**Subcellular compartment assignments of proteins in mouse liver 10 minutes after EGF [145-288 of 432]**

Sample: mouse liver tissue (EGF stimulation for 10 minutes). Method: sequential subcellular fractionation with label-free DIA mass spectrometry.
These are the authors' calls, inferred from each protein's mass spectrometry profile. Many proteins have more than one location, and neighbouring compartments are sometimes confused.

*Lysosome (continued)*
• Ctsd (Cathepsin D)
• Dpp7 (Dipeptidyl peptidase 2)
• Gaa (Lysosomal alpha-glucosidase)
• Gns (N-acetylglucosamine-6-sulfatase)
• Hexa (Beta-hexosaminidase subunit alpha)
• Hexb (Beta-hexosaminidase subunit beta)
• Lipa (Lysosomal acid lipase/cholesteryl ester hydrolase)
• Man2b1 (Lysosomal alpha-mannosidase)
• Manba (Beta-mannosidase)
• Naga (Alpha-N-acetylgalactosaminidase)
• Naglu (Alpha-N-acetylglucosaminidase)
• Psap (Prosaposin)
• Scarb2 (Lysosome membrane protein 2)
• Sidt2 (SID1 transmembrane family member 2)
• Tpp1 (Tripeptidyl-peptidase 1)

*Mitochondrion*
• Aars2 (Alanine--tRNA ligase, mitochondrial)
• Abcb7 (Iron-sulfur clusters transporter ABCB7, mitochondrial)
• Acaa2 (3-ketoacyl-CoA thiolase, mitochondrial)
• Acad8 (Isobutyryl-CoA dehydrogenase, mitochondrial)
• Acads (Short-chain specific acyl-CoA dehydrogenase, mitochondrial)
• Acadsb (Short/branched chain specific acyl-CoA dehydrogenase, mitochondrial)
• Acat1 (Acetyl-CoA acetyltransferase, mitochondrial)
• Aco2 (Aconitate hydratase, mitochondrial)
• Agk (Acylglycerol kinase, mitochondrial)
• Ak4 (Adenylate kinase 4, mitochondrial)
• Aldh1b1 (Aldehyde dehydrogenase X, mitochondrial)
• Aldh2 (Aldehyde dehydrogenase, mitochondrial)
• Aldh4a1 (Delta-1-pyrroline-5-carboxylate dehydrogenase, mitochondrial)
• Aldh5a1 (Succinate-semialdehyde dehydrogenase, mitochondrial)
• Atp5f1c (ATP synthase F(1) complex subunit gamma, mitochondrial)
• Atp5f1d (ATP synthase F(1) complex subunit delta, mitochondrial)
• Atp5mg (ATP synthase F(0) complex subunit g, mitochondrial)
• Atp5pd (ATP synthase peripheral stalk subunit d, mitochondrial)
• Atp5pf (ATP synthase peripheral stalk subunit F6, mitochondrial)
• Clpp (ATP-dependent Clp protease proteolytic subunit, mitochondrial)
• Clybl (Citramalyl-CoA lyase, mitochondrial)
• Coq5 (2-methoxy-6-polyprenyl-1,4-benzoquinol methylase, mitochondrial)
• Coq8a (Atypical kinase COQ8A, mitochondrial)
• Coq9 (Ubiquinone biosynthesis protein COQ9, mitochondrial)
• Cox4i1 (Cytochrome c oxidase subunit 4 isoform 1, mitochondrial)
• Cox5b (Cytochrome c oxidase subunit 5B, mitochondrial)
• Cox6c (Cytochrome c oxidase subunit 6C)
• Cpt2 (Carnitine O-palmitoyltransferase 2, mitochondrial)
• Cs (Citrate synthase, mitochondrial)
• Cyc1 (Cytochrome c1, heme protein, mitochondrial)
• Dbt (Lipoamide acyltransferase component of branched-chain alpha-keto acid dehydrogenase complex, mitochondrial)
• Dhodh (Dihydroorotate dehydrogenase (quinone), mitochondrial)
• Dlat (Dihydrolipoyllysine-residue acetyltransferase component of pyruvate dehydrogenase complex, mitochondrial)
• Dld (Dihydrolipoyl dehydrogenase, mitochondrial)
• Dmac2l (ATP synthase subunit s, mitochondrial)
• Echs1 (Enoyl-CoA hydratase, mitochondrial)
• Eci1 (Enoyl-CoA delta isomerase 1, mitochondrial)
• Etfa (Electron transfer flavoprotein subunit alpha, mitochondrial)
• Etfdh (Electron transfer flavoprotein-ubiquinone oxidoreductase, mitochondrial)
• Fdxr (NADPH:adrenodoxin oxidoreductase, mitochondrial)
• Fech (Ferrochelatase, mitochondrial)
• Gatb (Glutamyl-tRNA(Gln) amidotransferase subunit B, mitochondrial)
• Glud1 (Glutamate dehydrogenase 1, mitochondrial)
• Gpd2 (Glycerol-3-phosphate dehydrogenase, mitochondrial)
• Hadha (Trifunctional enzyme subunit alpha, mitochondrial)
• Hibch (3-hydroxyisobutyryl-CoA hydrolase, mitochondrial)
• Idh3a (Isocitrate dehydrogenase [NAD] subunit alpha, mitochondrial)
• Idh3b (Isocitrate dehydrogenase [NAD] subunit, mitochondrial)
• Idh3g (Isocitrate dehydrogenase [NAD] subunit gamma 1, mitochondrial)
• Ivd (Isovaleryl-CoA dehydrogenase, mitochondrial)
• Lars2 (Probable leucine--tRNA ligase, mitochondrial)
• Letm1 (Mitochondrial proton/calcium exchanger protein)
• Mmut (Methylmalonyl-CoA mutase, mitochondrial)
• Mpc2 (Mitochondrial pyruvate carrier 2)
• Mtif2 (Translation initiation factor IF-2, mitochondrial)
• Nadk2 (NAD kinase 2, mitochondrial)
• Ndufa10 (NADH dehydrogenase [ubiquinone] 1 alpha subcomplex subunit 10, mitochondrial)
• Ndufa2 (NADH dehydrogenase [ubiquinone] 1 alpha subcomplex subunit 2)
• Ndufa3 (NADH dehydrogenase [ubiquinone] 1 alpha subcomplex subunit 3)
• Ndufb3 (NADH dehydrogenase [ubiquinone] 1 beta subcomplex subunit 3)
• Ndufs2 (NADH dehydrogenase [ubiquinone] iron-sulfur protein 2, mitochondrial)
• Ndufs4 (NADH dehydrogenase [ubiquinone] iron-sulfur protein 4, mitochondrial)
• Ndufs6 (NADH dehydrogenase [ubiquinone] iron-sulfur protein 6, mitochondrial)
• Ndufs7 (NADH dehydrogenase [ubiquinone] iron-sulfur protein 7, mitochondrial)
• Ndufs8 (NADH dehydrogenase [ubiquinone] iron-sulfur protein 8, mitochondrial)
• Ndufv2 (NADH dehydrogenase [ubiquinone] flavoprotein 2, mitochondrial)
• Oat (Ornithine aminotransferase, mitochondrial)
• Ogdh (2-oxoglutarate dehydrogenase complex component E1)
• Oxct1 (Succinyl-CoA:3-ketoacid coenzyme A transferase 1, mitochondrial)
• Pck2 (Phosphoenolpyruvate carboxykinase [GTP], mitochondrial)
• Pdhx (Pyruvate dehydrogenase protein X component, mitochondrial)
• Pdk1 ([Pyruvate dehydrogenase (acetyl-transferring)] kinase isozyme 1, mitochondrial)
• Pitrm1 (Presequence protease, mitochondrial)
• Pmpca (Mitochondrial-processing peptidase subunit alpha)
• Pmpcb (Mitochondrial-processing peptidase subunit beta)
• Polrmt (DNA-directed RNA polymerase, mitochondrial)
• Rars2 (Probable arginine--tRNA ligase, mitochondrial)
• Sco2 (Protein SCO2 homolog, mitochondrial)
• Sdha (Succinate dehydrogenase [ubiquinone] flavoprotein subunit, mitochondrial)
• Slc25a1 (Tricarboxylate transport protein, mitochondrial)
• Slc25a24 (Mitochondrial adenyl nucleotide antiporter SLC25A24)
• Sqor (Sulfide:quinone oxidoreductase, mitochondrial)
• Suclg1 (Succinate--CoA ligase [ADP/GDP-forming] subunit alpha, mitochondrial)
• Timm13 (Mitochondrial import inner membrane translocase subunit Tim13)
• Timm17b (Mitochondrial import inner membrane translocase subunit Tim17-B)
• Timm23 (Mitochondrial import inner membrane translocase subunit Tim23)
• Timm44 (Mitochondrial import inner membrane translocase subunit TIM44)
• Timm50 (Mitochondrial import inner membrane translocase subunit TIM50)
• Timm8b (Mitochondrial import inner membrane translocase subunit Tim8 B)
• Timm9 (Mitochondrial import inner membrane translocase subunit Tim9)
• Tomm40 (Mitochondrial import receptor subunit TOM40 homolog)
• Tomm70 (Mitochondrial import receptor subunit TOM70)
• Tsfm (Elongation factor Ts, mitochondrial)
• Tufm (Elongation factor Tu, mitochondrial)
• Uqcrc1 (Cytochrome b-c1 complex subunit 1, mitochondrial)
• Uqcrc2 (Cytochrome b-c1 complex subunit 2, mitochondrial)
• Uqcrfs1 (Cytochrome b-c1 complex subunit Rieske, mitochondrial)

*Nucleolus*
• Ddx21 (Nucleolar RNA helicase 2)
• Ddx50 (ATP-dependent RNA helicase DDX50)
• Nat10 (RNA cytidine acetyltransferase)
• Nop56 (Nucleolar protein 56)
• Pspc1 (Paraspeckle component 1)
• Rrp9 (U3 small nucleolar RNA-interacting protein 2)
• Top1 (DNA topoisomerase 1)
• Utp14a (U3 small nucleolar RNA-associated protein 14 homolog A)

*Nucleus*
• Cdkn2aip (CDKN2A-interacting protein)
• Dnttip2 (Deoxynucleotidyltransferase terminal-interacting protein 2)
• H1-0 (Histone H1.0)
• H1-5 (Histone H1.5)
• H4c1 (Histone H4)
• Hp1bp3 (Heterochromatin protein 1-binding protein 3)
• Imp3 (U3 small nucleolar ribonucleoprotein protein IMP3)
• Kdm1a (Lysine-specific histone demethylase 1A)
• Lemd3 (Inner nuclear membrane protein Man1)
• Lmna (Prelamin-A/C)
• Lmnb1 (Lamin-B1)
• Lmnb2 (Lamin-B2)
• Mta2 (Metastasis-associated protein MTA2)
• Nbn (Nibrin)
• Nop10 (H/ACA ribonucleoprotein complex subunit 3)
• Nup155 (Nuclear pore complex protein Nup155)
• Nup93 (Nuclear pore complex protein Nup93)
• Pds5a (Sister chromatid cohesion protein PDS5 homolog A)
• Pds5b (Sister chromatid cohesion protein PDS5 homolog B)
• Polr2a (DNA-directed RNA polymerase II subunit RPB1)
• Psip1 (PC4 and SFRS1-interacting protein)
• Rad21 (Double-strand-break repair protein rad21 homolog)
• Rfc2 (Replication factor C subunit 2)
• Rfc4 (Replication factor C subunit 4)